# 5566959 60S ribosomal protein L7a in Aedes aegypti [Q1HR70]

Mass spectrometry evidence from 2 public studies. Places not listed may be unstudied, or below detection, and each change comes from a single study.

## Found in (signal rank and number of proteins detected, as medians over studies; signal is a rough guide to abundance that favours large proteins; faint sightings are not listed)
- embryo (Aedes aegypti with Wolbachia pipientis)  #120 of 1000 (1 study)
- larva  #230 of 860 (1 study)
- testis (Aedes aegypti with Wolbachia pipientis)  #390 of 2400 (1 study)
- adult female  #220 of 450 (1 study)